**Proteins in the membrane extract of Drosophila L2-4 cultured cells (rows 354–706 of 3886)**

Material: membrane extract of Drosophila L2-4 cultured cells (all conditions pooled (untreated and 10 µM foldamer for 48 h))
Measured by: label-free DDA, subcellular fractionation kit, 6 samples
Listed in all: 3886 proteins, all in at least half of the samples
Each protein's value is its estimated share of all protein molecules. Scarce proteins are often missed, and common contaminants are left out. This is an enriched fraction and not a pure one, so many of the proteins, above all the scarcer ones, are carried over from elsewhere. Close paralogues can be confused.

| gene | name | abundance (ppm) | found in |
| --- | --- | --- | --- |
| Vha44 | V-type proton ATPase subunit C | 510 | 6/6 |
| Prosalpha4 | Proteasome subunit alpha type-7-1 | 510 | 6/6 |
| GstE3 | FI01423p | 510 | 6/6 |
| Pdhb | Pyruvate dehydrogenase E1 component subunit beta, mitochondrial | 500 | 6/6 |
| eIF3h | Eukaryotic translation initiation factor 3 subunit H | 500 | 6/6 |
| Prosbeta4 | Proteasome subunit beta | 500 | 6/6 |
| Prx2540-2 | 1-Cys peroxiredoxin | 500 | 6/6 |
| Uch | Ubiquitin carboxyl-terminal hydrolase | 500 | 6/6 |
| Sgt | LD24721p | 490 | 6/6 |
| SLIRP1 | GEO13361p1 | 490 | 6/6 |
| emb | Exportin-1 | 490 | 6/6 |
| ERp44 | Endoplasmic reticulum protein 44, isoform C | 490 | 6/6 |
| Spp | SD07518p | 490 | 6/6 |
| RpS29 | Small ribosomal subunit protein uS14 | 490 | 5/6 |
| Rpt5 | 26S proteasome regulatory complex subunit p50 | 490 | 6/6 |
| CtsL1 | Cathepsin L1 | 490 | 6/6 |
| Phgdh | GH03305p | 490 | 6/6 |
| Tsp42Ed | Tetraspanin | 480 | 6/6 |
| Caf1-55 | Chromatin assembly factor 1 p55 subunit | 480 | 6/6 |
| CHOp24 | CHOp24, isoform A | 480 | 6/6 |
| Rpn10 | 26S proteasome non-ATPase regulatory subunit 4 | 480 | 6/6 |
| Spase25 | Signal peptidase complex subunit 2 | 480 | 6/6 |
| bsf | Bicoid stability factor | 480 | 6/6 |
| Rpt6 | 26S proteasome regulatory subunit 8 | 480 | 6/6 |
| Dmel\CG12171 | RE01652p | 480 | 6/6 |
| Chc | Clathrin heavy chain | 470 | 6/6 |
| eIF6 | Eukaryotic translation initiation factor 6 | 470 | 6/6 |
| eIF3i | Eukaryotic translation initiation factor 3 subunit I | 470 | 6/6 |
| Oat | Ornithine aminotransferase, mitochondrial | 460 | 6/6 |
| prtp | Thioredoxin domain-containing protein 5 homolog | 460 | 6/6 |
| Dmel\CG5355 | Prolyl endopeptidase | 460 | 6/6 |
| Rpn6 | 26S proteasome non-ATPase regulatory subunit 11 | 460 | 6/6 |
| alt | Aluminum tubes, isoform G | 460 | 6/6 |
| nrv1 | Sodium/potassium-transporting ATPase subunit beta-1 | 460 | 6/6 |
| Rac1 | Ras-related protein Rac1 | 460 | 6/6 |
| Fundc1 | RE45833p | 460 | 6/6 |
| E3 | Dihydrolipoyl dehydrogenase | 460 | 6/6 |
| COX5B | Cytochrome c oxidase subunit 5B, isoform A | 450 | 6/6 |
| Nc73EF | Oxoglutarate dehydrogenase (succinyl-transferring) | 450 | 6/6 |
| ergic53 | Ergic53, isoform A | 450 | 6/6 |
| Rpt2 | 26S proteasome regulatory subunit 4 | 440 | 6/6 |
| dj-1beta | Protein dj-1beta | 440 | 6/6 |
| bel | ATP-dependent RNA helicase bel | 440 | 6/6 |
| Dmel\CG3566 | Cytochrome b5 | 440 | 6/6 |
| cg7461 | Very long-chain specific acyl-CoA dehydrogenase, mitochondrial | 440 | 6/6 |
| Gbeta13F | Guanine nucleotide-binding protein subunit beta-1 | 440 | 6/6 |
| Hrb87F | Heterogeneous nuclear ribonucleoprotein 87F | 440 | 6/6 |
| Dmel\CG31075 | Uncharacterized protein, isoform A | 440 | 6/6 |
| COX5A | Cytochrome c oxidase subunit 5A, mitochondrial | 440 | 6/6 |
| Ufm1 | Ubiquitin-fold modifier 1 | 440 | 6/6 |
| Prosalpha3 | Proteasome subunit alpha type-4 | 430 | 6/6 |
| RPA1 | Replication protein A 70 kDa DNA-binding subunit | 430 | 6/6 |
| Rpt1 | 26S proteasome regulatory subunit 7 | 430 | 6/6 |
| Rpn7 | 26S proteasome non-ATPase regulatory subunit 6 | 430 | 6/6 |
| Set | Protein SET | 430 | 6/6 |
| Usp14 | Ubiquitin carboxyl-terminal hydrolase | 430 | 6/6 |
| Rpn2 | 26S proteasome non-ATPase regulatory subunit 1 | 430 | 6/6 |
| Rpn11 | 26S proteasome non-ATPase regulatory subunit 14 | 430 | 6/6 |
| deltaCOP | Coatomer subunit delta | 430 | 6/6 |
| Mgstl | Glutathione transferase | 420 | 6/6 |
| eIF3c | Eukaryotic translation initiation factor 3 subunit C | 420 | 6/6 |
| Cat | Catalase | 420 | 6/6 |
| Dmel\CG5554 | Thioredoxin-related transmembrane protein 1 | 420 | 6/6 |
| ZnT63C | LD22804p | 420 | 6/6 |
| ste24a | CAAX prenyl protease | 420 | 6/6 |
| SelT | Thioredoxin reductase-like selenoprotein T homolog CG3887 | 420 | 6/6 |
| zip | Zipper, isoform C | 420 | 6/6 |
| pont | RuvB-like helicase 1 | 420 | 6/6 |
| Got1 | Glutamate oxaloacetate transaminase 1, isoform A | 420 | 6/6 |
| Idh3b | Isocitric dehydrogenase subunit beta | 420 | 6/6 |
| CG1354 | Obg-like ATPase 1 | 420 | 6/6 |
| mge | Mitochondrial import receptor subunit TOM22 homolog | 410 | 6/6 |
| LKR | Lysine ketoglutarate reductase/saccharopine dehydrogenase, isoform A | 410 | 6/6 |
| Pcd | Pterin-4-alpha-carbinolamine dehydratase | 410 | 6/6 |
| eIF3l | Eukaryotic translation initiation factor 3 subunit L | 410 | 6/6 |
| RPA2 | CG9273 protein | 410 | 6/6 |
| Vinc | Vinculin | 410 | 6/6 |
| Pglym78 | Phosphoglycerate mutase | 410 | 6/6 |
| cpa | F-actin-capping protein subunit alpha | 410 | 6/6 |
| Rpn8 | 26S proteasome non-ATPase regulatory subunit 7 | 410 | 6/6 |
| Prx5 | Peroxiredoxin-5 | 410 | 6/6 |
| anon-WO0172774.89 | Uncharacterized protein, isoform A | 410 | 6/6 |
| RPA3 | GEO08380p1 | 410 | 6/6 |
| Scsalpha1 | Succinate--CoA ligase [ADP/GDP-forming] subunit alpha, mitochondrial | 410 | 6/6 |
| Rpn1 | 26S proteasome non-ATPase regulatory subunit 2 | 410 | 6/6 |
| sqh | Myosin regulatory light chain sqh | 410 | 6/6 |
| Rpn12 | 26S proteasome non-ATPase regulatory subunit 8 | 400 | 6/6 |
| ben | Ubiquitin-conjugating enzyme E2 N | 400 | 6/6 |
| ND-B22 | NADH dehydrogenase [ubiquinone] 1 beta subcomplex subunit 9 | 400 | 6/6 |
| nop5 | Nucleolar protein 58 | 400 | 6/6 |
| Prosalpha1 | Proteasome subunit alpha type-6 | 400 | 6/6 |
| Cyt-c-p | Cytochrome c-2 | 390 | 6/6 |
| EfTuM | Elongation factor Tu | 390 | 6/6 |
| anon-WO0153538.36 | Acetyl-CoA deacylase | 390 | 6/6 |
| l(1)G0255 | Fumarate hydratase | 390 | 6/6 |
| Dmel\CG12065 | GH15213p | 390 | 6/6 |
| RnrL | Ribonucleoside-diphosphate reductase large subunit | 380 | 6/6 |
| Nop10 | H/ACA ribonucleoprotein complex subunit 3 | 380 | 6/6 |
| Ref1 | LD24793p | 380 | 6/6 |
| Dmel\CG10184 | LD34157p | 380 | 6/6 |
| Fdh | Alcohol dehydrogenase class-3 | 380 | 6/6 |
| Eip55E | Gamma-cystathionase | 380 | 6/6 |
| P5CDh1 | Multifunctional fusion protein | 380 | 6/6 |
| Acsl | Acyl-CoA synthetase long-chain, isoform A | 380 | 6/6 |
| Arc1 | Activity-regulated cytoskeleton associated protein 1 | 380 | 6/6 |
| Vha13 | V-type proton ATPase subunit G | 370 | 6/6 |
| Sh3beta | SH3 domain-binding glutamic acid-rich protein homolog | 370 | 6/6 |
| Rpn3 | Probable 26S proteasome non-ATPase regulatory subunit 3 | 370 | 6/6 |
| CD98hc | Alpha-glucosidase | 370 | 6/6 |
| Cyp6a20 | Probable cytochrome P450 6a20 | 370 | 6/6 |
| Dmel\CG11790 | GH08893p | 370 | 6/6 |
| Agpat3 | 1-Acylglycerol-3-phosphate O-acyltransferase 3, isoform E | 370 | 6/6 |
| eIF3j | Eukaryotic translation initiation factor 3 subunit J | 370 | 6/6 |
| eIF3a | Eukaryotic translation initiation factor 3 subunit A | 370 | 6/6 |
| eIF3f1 | Eukaryotic translation initiation factor 3 subunit F-1 | 370 | 6/6 |
| kra | Protein krasavietz | 360 | 6/6 |
| EMC8-9 | ER membrane protein complex subunit 8/9 homolog | 360 | 6/6 |
| Prosbeta2 | Proteasome subunit beta | 360 | 6/6 |
| ctp/Cdlc2 | Dynein light chain 1, cytoplasmic | 360 | 6/6 |
| Mo25 | Protein Mo25 | 360 | 6/6 |
| eIF3b | Eukaryotic translation initiation factor 3 subunit B | 360 | 6/6 |
| Aats-asn | Asparagine--tRNA ligase | 360 | 6/6 |
| Anp32a | Acidic leucine-rich nuclear phosphoprotein 32 family member A | 360 | 6/6 |
| Aats-asp | Aspartate--tRNA ligase, cytoplasmic | 350 | 6/6 |
| roh | Reduction of Rh1, isoform A | 350 | 6/6 |
| Nop56 | Nucleolar protein 56 | 350 | 6/6 |
| CG13364 | Translation machinery-associated protein 7 homolog | 350 | 6/6 |
| Dmel\CG9391 | Inositol-1-monophosphatase | 350 | 6/6 |
| Tina-1 | Troponin C-akin-1 protein | 350 | 6/6 |
| Su(var)205 | Heterochromatin protein 1 | 350 | 6/6 |
| shrb | Charged multivesicular body protein 4 | 350 | 6/6 |
| GstO3 | Glutathione S transferase O3 | 340 | 6/6 |
| Rpt3 | 26S proteasome regulatory complex subunit p48A | 340 | 6/6 |
| Dpm1 | Dolichol-phosphate mannosyltransferase subunit 1 | 340 | 6/6 |
| Spase22-23 | Signal peptidase complex subunit 3 | 340 | 6/6 |
| Uch-L5 | Ubiquitin carboxyl-terminal hydrolase | 340 | 6/6 |
| shv | DnaJ homolog shv | 340 | 6/6 |
| dod | Putative peptidyl-prolyl cis-trans isomerase dodo | 340 | 6/6 |
| Dmel\CG5854 | LD23561p | 340 | 6/6 |
| Dmel\CG7523 | Transmembrane protein 192 | 340 | 6/6 |
| ND-SGDH | Complex I-SGDH | 340 | 6/6 |
| Ssb-c31a | RNA polymerase II transcriptional coactivator | 340 | 6/6 |
| Ech1 |  | 340 | 6/6 |
| cpb | F-actin-capping protein subunit beta | 340 | 6/6 |
| Fmr1 | Fmr1, isoform G | 330 | 6/6 |
| CG17556-RA | ER membrane protein complex subunit 2 | 330 | 6/6 |
| Ras85D | Ras-like protein 1 | 330 | 6/6 |
| RanGAP | Ran GTPase-activating protein | 330 | 6/6 |
| eIF3g1 | Eukaryotic translation initiation factor 3 subunit G-1 | 330 | 6/6 |
| Arp3 | Actin-related protein 3 | 330 | 6/6 |
| alpha-Est7 | Carboxylic ester hydrolase | 330 | 6/6 |
| Mlc-c | Myosin-2 essential light chain | 330 | 6/6 |
| boca | LDLR chaperone boca | 320 | 6/6 |
| cl | Thioredoxin domain-containing protein 17 | 320 | 6/6 |
| Sc2 | Very-long-chain enoyl-CoA reductase | 320 | 6/6 |
| Arpc3A | Actin-related protein 2/3 complex subunit 3 | 320 | 6/6 |
| Prosbeta1 | Proteasome subunit beta | 320 | 6/6 |
| sun | Protein stunted | 320 | 6/6 |
| eIF2beta | Eukaryotic translation initiation factor 2 subunit 2 | 320 | 6/6 |
| Ahcy | Adenosylhomocysteinase | 320 | 6/6 |
| Hmu | Adipocyte plasma membrane-associated protein Hemomucin | 320 | 6/6 |
| SNRPG | Probable small nuclear ribonucleoprotein G | 320 | 6/6 |
| Bsg | Basigin, isoform A | 320 | 6/6 |
| CG9705 | Cold shock domain-containing protein CG9705 | 320 | 6/6 |
| Prosbeta5 | Proteasome subunit beta | 310 | 6/6 |
| Rbp1 | RNA-binding protein 1 | 310 | 6/6 |
| Cpr | NADPH--cytochrome P450 reductase | 310 | 6/6 |
| SmD1 | Probable small nuclear ribonucleoprotein Sm D1 | 310 | 6/6 |
| eIF3d1 | Eukaryotic translation initiation factor 3 subunit D-1 | 310 | 6/6 |
| Prosalpha5 | Proteasome subunit alpha type-5 | 310 | 6/6 |
| anon-WO0172774.138 | GM09977p | 310 | 6/6 |
| RFeSP | Cytochrome b-c1 complex subunit Rieske, mitochondrial | 310 | 6/6 |
| Glo1 | Glyoxalase I | 310 | 6/6 |
| Acat2 | Uncharacterized protein | 310 | 6/6 |
| Aats-his | Histidine--tRNA ligase | 310 | 6/6 |
| Pmm2 | Phosphomannomutase | 310 | 6/6 |
| TSG101 | Tumor suppressor protein 101 | 300 | 6/6 |
| NUCB1 | Nucleobindin 1 | 300 | 6/6 |
| Sucb | Succinate--CoA ligase | 300 | 6/6 |
| RnrS | Ribonucleoside-diphosphate reductase subunit M2 | 300 | 6/6 |
| alphaCOP | Coatomer subunit alpha | 300 | 6/6 |
| VhaAC45 | V-type proton ATPase subunit S1 | 300 | 6/6 |
| Dak1 | UMP-CMP kinase | 300 | 6/6 |
| Dmel\CG1890 | Tubulin-specific chaperone A | 300 | 6/6 |
| Vha14-1 | V-type proton ATPase subunit F 1 | 300 | 6/6 |
| SmD3 | Small nuclear ribonucleoprotein Sm D3 | 300 | 6/6 |
| Dmel\CG33170 | IP15859p | 300 | 6/6 |
| Uba5 | Ubiquitin-like modifier-activating enzyme 5 | 300 | 6/6 |
| Aos1 | Activator of SUMO 1 | 290 | 6/6 |
| Mtch | LD43650p | 290 | 6/6 |
| Nasp | Nuclear autoantigenic sperm protein homolog | 290 | 6/6 |
| Pef | GH27120p | 290 | 6/6 |
| Sec22 | EG:34F3.8 protein | 290 | 6/6 |
| Aats-ile | Isoleucyl-tRNA synthetase | 290 | 6/6 |
| Dmel\CG7519 | Uncharacterized protein, isoform B | 290 | 6/6 |
| CG32500 | NFU1 iron-sulfur cluster scaffold homolog, mitochondrial | 290 | 6/6 |
| eIF3e | Eukaryotic translation initiation factor 3 subunit E | 290 | 6/6 |
| Stoml2 | IP15825p | 290 | 6/6 |
| Ugt317A1 | RE07815p | 290 | 6/6 |
| alpha-Spec | Spectrin alpha chain | 290 | 6/6 |
| CG8891 | Inosine triphosphate pyrophosphatase | 280 | 6/6 |
| RpL37A | Large ribosomal subunit protein eL43 | 280 | 6/6 |
| eIF4G | Eukaryotic translation initiation factor 4G1, isoform B | 280 | 6/6 |
| Ostgamma | GH11935p | 280 | 6/6 |
| Sil1 | Nucleotide exchange factor Sil1 | 280 | 6/6 |
| EMC7 | ER membrane protein complex subunit 7 | 280 | 6/6 |
| Khc | Kinesin heavy chain | 280 | 6/6 |
| UQCR-Q | Complex III subunit 8 | 280 | 6/6 |
| glo | AT27789p | 280 | 6/6 |
| GlyRS | Glycine--tRNA ligase | 280 | 6/6 |
| EMC10 | ER membrane protein complex subunit 10 | 280 | 6/6 |
| Uggt | UDP-glucose:glycoprotein glucosyltransferase | 280 | 6/6 |
| ND-23 | NADH dehydrogenase (ubiquinone) 23 kDa subunit | 280 | 6/6 |
| NHP2 | H/ACA ribonucleoprotein complex subunit 2 | 280 | 6/6 |
| SrpRbeta | Signal recognition particle receptor subunit beta | 280 | 6/6 |
| bcn92 | LYR motif-containing protein 4 homolog | 280 | 6/6 |
| Ar4 | LD24696p | 280 | 6/6 |
| NTPase | nucleoside diphosphate phosphatase | 270 | 6/6 |
| Srp14 | Signal recognition particle 14 kDa protein | 270 | 6/6 |
| Aats-trp | Tryptophanyl-tRNA synthetase | 270 | 6/6 |
| Uev1A | GEO06356p1 | 270 | 6/6 |
| Dip-B | Dipeptidase B, isoform A | 270 | 6/6 |
| eIF4E1 | Eukaryotic translation initiation factor 4E1 | 270 | 6/6 |
| Prosbeta6 | Proteasome subunit beta type-1 | 270 | 6/6 |
| eIF1 | Eukaryotic translation initiation factor eIF1 | 270 | 6/6 |
| Prx6005 | 1-Cys peroxiredoxin | 270 | 6/6 |
| Pfdn6 | Probable prefoldin subunit 6 | 270 | 6/6 |
| Kap-alpha3 | Importin subunit alpha | 270 | 6/6 |
| CG11005 | LD44221p | 270 | 6/6 |
| Mitofilin | MICOS complex subunit Mic60 | 270 | 6/6 |
| Idh3g | Isocitrate dehydrogenase (NAD(+)) 3 non-catalytic subunit gamma, isoform C | 270 | 6/6 |
| Trp1 | Translocation protein SEC62 | 270 | 6/6 |
| Gar1 | H/ACA ribonucleoprotein complex subunit 1 | 270 | 6/6 |
| Rala | small monomeric GTPase | 260 | 6/6 |
| Jheh2 | Epoxide hydrolase | 260 | 6/6 |
| eIF3m | Eukaryotic translation initiation factor 3 subunit M | 260 | 6/6 |
| Sec24CD | LP05220p | 260 | 6/6 |
| Paics | Bifunctional phosphoribosylaminoimidazole carboxylase/phosphoribosylaminoimidazole succinocarboxamide synthetase | 260 | 6/6 |
| Vha36-1 | V-type proton ATPase subunit D 1 | 260 | 6/6 |
| Gdh | Glutamate dehydrogenase, mitochondrial | 260 | 6/6 |
| Afg3l2 | AFG3 like matrix AAA peptidase subunit 2, isoform A | 260 | 6/6 |
| BcDNA:RH42907 | MIP21654p | 260 | 6/6 |
| und | Methionine aminopeptidase 2 | 260 | 6/6 |
| pepCG10602 | Leukotriene A(4) hydrolase | 260 | 6/6 |
| ND-B15 | Complex I-B15 | 260 | 6/6 |
| Arc42 | Short-chain specific acyl-CoA dehydrogenase, mitochondrial | 260 | 6/6 |
| Tom70 | FI03495p | 260 | 6/6 |
| PH4alphaEFB | Procollagen-proline 4-dioxygenase | 260 | 6/6 |
| Aats-val | Valine--tRNA ligase | 260 | 6/6 |
| Hibadh | 3-hydroxyisobutyrate dehydrogenase, mitochondrial | 250 | 6/6 |
| rin | AT27578p | 250 | 6/6 |
| ATPCL | ATP-citrate synthase | 250 | 6/6 |
| Capr | Caprin homolog | 250 | 6/6 |
| CysRS | Cysteine--tRNA ligase, cytoplasmic | 250 | 6/6 |
| pnut | Protein peanut | 250 | 6/6 |
| EMC4 | ER membrane protein complex subunit 4 | 250 | 6/6 |
| CG17544-RA | Acyl-coenzyme A oxidase | 250 | 6/6 |
| Lamp1 | Lysosome-associated membrane glycoprotein 5 | 250 | 6/6 |
| Dhpr | Dihydropteridine reductase | 240 | 6/6 |
| Nmdmc | Bifunctional methylenetetrahydrofolate dehydrogenase/cyclohydrolase, mitochondrial | 240 | 6/6 |
| Kr-h2 | Krueppel homolog 2 | 240 | 6/6 |
| hoip | NHP2-like protein 1 homolog | 240 | 6/6 |
| Spn55B | SD11922p | 240 | 6/6 |
| Sec23 | Protein transport protein SEC23 | 240 | 6/6 |
| VhaSFD | V-type proton ATPase subunit H | 240 | 6/6 |
| betaCOP | Coatomer subunit beta | 240 | 6/6 |
| GstT4 | GH16740p | 240 | 6/6 |
| baf | Barrier-to-autointegration factor | 240 | 6/6 |
| Nmda1 | GH12715p | 240 | 6/6 |
| Sat | SD26038p | 240 | 6/6 |
| RpL7-like | IP16805p | 240 | 6/6 |
| UK114 | RutC family protein UK114 | 240 | 6/6 |
| ND-75 | NADH-ubiquinone oxidoreductase 75 kDa subunit, mitochondrial | 240 | 6/6 |
| 128up | Guanylate binding protein 128up | 240 | 6/6 |
| CG9112 | Reticulocalbin-3 | 240 | 6/6 |
| HINT1 | Histidine triad nucleotide binding protein 1, isoform B | 240 | 6/6 |
| Dmel\CG8993 | GEO01508p1 | 230 | 6/6 |
| Dbct | Dihydrolipoamide acetyltransferase component of pyruvate dehydrogenase complex | 230 | 6/6 |
| EMC3 | ER membrane protein complex subunit 3 | 230 | 6/6 |
| Roe1 | GrpE protein homolog, mitochondrial | 230 | 6/6 |
| CG4972-RA | Nicalin | 230 | 6/6 |
| Dmel\CG1532 | Glyoxalase domain-containing protein 4 | 230 | 6/6 |
| Srlp | LP03547p | 230 | 6/6 |
| Nopp140 | Nopp140, isoform E | 230 | 6/6 |
| GluProRS | Bifunctional glutamate/proline--tRNA ligase | 230 | 6/6 |
| SC35 | LD32469p | 230 | 6/6 |
| Aats-lys | Lysine--tRNA ligase | 230 | 6/6 |
| l(1)G0334 | Pyruvate dehydrogenase E1 component subunit alpha | 230 | 6/6 |
| Pfdn2 | Probable prefoldin subunit 2 | 230 | 6/6 |
| Pabp2 | Polyadenylate-binding protein 2 | 230 | 6/6 |
| Uba2 | SUMO-activating enzyme subunit | 230 | 6/6 |
| eRF1 | Eukaryotic peptide chain release factor subunit 1 | 230 | 6/6 |
| Dmel\CG6180 | GH25425p | 230 | 6/6 |
| SmE | Probable small nuclear ribonucleoprotein E | 230 | 6/6 |
| atl | Atlastin | 230 | 6/6 |
| ND-B14.5B | NADH dehydrogenase [ubiquinone] 1 subunit C2 | 230 | 6/6 |
| VhaM9.7-b | V-type proton ATPase subunit | 230 | 6/6 |
| His1 | Histone H1 | 230 | 6/6 |
| alpha-PheRS | Phenylalanine--tRNA ligase alpha subunit | 230 | 6/6 |
| Rop | Protein ROP | 220 | 6/6 |
| EMC1 | ER membrane protein complex subunit 1 | 220 | 6/6 |
| vnc | N-terminal amino-acid N(alpha)-acetyltransferase NatA | 220 | 6/6 |
| eIF-4B | Eukaryotic initiation factor 4B | 220 | 6/6 |
| Vps29 | Vacuolar protein sorting-associated protein 29 | 220 | 6/6 |
| Grx5 | Glutaredoxin-related protein 5, mitochondrial | 220 | 6/6 |
| mRpS34 | Mitochondrial ribosomal protein S34 | 220 | 6/6 |
| MetRS | Methionine--tRNA ligase, cytoplasmic | 220 | 6/6 |
| yps | LD37574p | 220 | 6/6 |
| Dmel\CG31548 | Ketoreductase domain-containing protein | 220 | 6/6 |
| Apt1 | palmitoyl-protein hydrolase | 220 | 6/6 |
| TFAM | LD40493p | 220 | 6/6 |
| lwr | Dorsal interacting protein 4 | 220 | 6/6 |
| sea | Citrate transport protein | 220 | 6/6 |
| Arpc1 | Actin-related protein 2/3 complex subunit | 220 | 6/6 |
| BEST:GH11240 | AICAR transformylase/inosine monophosphate cyclohydrolase | 220 | 6/6 |
| ND-B16.6 | NADH dehydrogenase [ubiquinone] 1 alpha subcomplex subunit 13 | 220 | 6/6 |
| sds22 | GH07711p | 220 | 6/6 |
| Urod | Uroporphyrinogen decarboxylase | 220 | 6/6 |
| Psa | Puromycin-sensitive aminopeptidase | 220 | 6/6 |
| Dmel\CG15019 | GEO12024p1 | 220 | 6/6 |
| Arf4 | ADP ribosylation factor 4 | 220 | 6/6 |
| mgr | Prefoldin subunit 3 | 220 | 6/6 |
| anon-WO0118547.327 | Uncharacterized protein, isoform A | 220 | 6/6 |
| CG11334 | Methylthioribose-1-phosphate isomerase | 210 | 6/6 |
| Torsin | Torsin-like protein | 210 | 6/6 |
| EG:22E5.5 | Uncharacterized protein, isoform A | 210 | 6/6 |
| Sgt1 | CG9617 protein | 210 | 6/6 |
| TBCB | Tubulin-folding cofactor B | 210 | 6/6 |
| Gapdh1 | Glyceraldehyde-3-phosphate dehydrogenase 1 | 210 | 6/6 |
| Art1 | Arginine methyltransferase 1 | 210 | 6/6 |
| Rpn5 | GH11341p | 210 | 6/6 |
| UQCR-14 | Cytochrome b-c1 complex subunit 7 | 210 | 6/6 |
| Imp | IGF-II mRNA-binding protein, isoform K | 210 | 6/6 |
| Cortactin | Cortactin, isoform A | 210 | 6/6 |
| MSBP | LD12946p | 210 | 6/6 |
| me31B | ATP-dependent RNA helicase me31b | 210 | 6/6 |
| Desat1 | Desaturase 1, isoform A | 210 | 6/6 |
| Dmel\CG6028 | GH23390p | 210 | 6/6 |
| Tim23 | SD19278p | 210 | 6/6 |
| Pp1-87B | Serine/threonine-protein phosphatase alpha-2 isoform | 210 | 6/6 |
| ATP6AP2 | ATPase H(+)-transporting accessory protein 2 | 210 | 6/6 |
| zda | Peptidylprolyl isomerase | 200 | 6/6 |
| beta'COP | Coatomer subunit beta' | 200 | 6/6 |
| VhaAC39-1 | V-type proton ATPase subunit d 1 | 200 | 6/6 |
| mRpL42 | Mitochondrial ribosomal protein L42, isoform A | 200 | 6/6 |
| Vha100-2 | V-type proton ATPase subunit a | 200 | 6/6 |
| Galphas | G protein alpha s subunit | 200 | 6/6 |
| epsilonCOP | Coatomer subunit epsilon | 200 | 6/6 |
| Hrb98DE | Heterogeneous nuclear ribonucleoprotein A1 | 200 | 6/6 |
| ALiX | ALG-2 interacting protein X | 200 | 6/6 |
| Non3 | Ribosome production factor 2 homolog | 200 | 6/6 |
| GlnRS | Probable glutamine--tRNA ligase | 200 | 6/6 |
| Pep | Zinc finger protein on ecdysone puffs | 200 | 6/6 |